== COTL1 Coactosin like F-actin binding protein 1 in Sus scrofa [A0A287AJU1] ==

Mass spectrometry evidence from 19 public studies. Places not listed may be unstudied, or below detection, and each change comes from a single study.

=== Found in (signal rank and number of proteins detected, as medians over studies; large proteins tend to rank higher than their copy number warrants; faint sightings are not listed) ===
- pancreatic ductal organoids	no. 110 of 8300 (1 study)
- peripheral blood mononuclear cells	no. 96 of 2800 (1 study)
- lung	no. 55 of 920 (1 study)
- airway leukocytes	no. 220 of 2400 (1 study)
- lung lower lobe	no. 330 of 3200 (1 study)
- granulosa cells	no. 360 of 3100 (1 study)
- lung upper lobe	no. 410 of 2900 (1 study)
- lung	no. 510 of 4200 (2 studies, 440 to 580)
- jejunum (Sus scrofa domesticus with Porcine epidemic diarrhea virus)	no. 440 of 1300 (1 study)
- jejunum	no. 460 of 1300 (1 study)
- blood plasma	no. 420 of 1000 (1 study)
- caudate nucleus	no. 1100 of 5100 (1 study)
- cerebral cortex	no. 1100 of 4600 (1 study)
- anterior pituitary cells	no. 1400 of 6400 (1 study)
- pituitary gland	no. 1800 of 6400 (1 study)
- longissimus dorsi muscle	no. 1600 of 5100 (1 study)
- oocytes	no. 1000 of 1700 (1 study)
- pancreas	no. 3000 of 6500 (2 studies, 2500 to 3500)

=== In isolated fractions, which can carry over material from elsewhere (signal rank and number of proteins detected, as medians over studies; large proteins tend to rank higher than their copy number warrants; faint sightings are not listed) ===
- gastric parietal cells, stimulation-associated vesicles	no. 290 of 2400 (1 study)
- gastric parietal cells, tubulovesicles	no. 290 of 2400 (1 study)
- kidney, cytosol	no. 260 of 1600 (1 study)

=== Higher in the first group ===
- Duchenne muscular dystrophy model (DMD exon 52 deletion) vs wild type [skeletal muscle (tibialis cranialis) of 3.5-month-old pigs]: quantified only in DMD (n=3)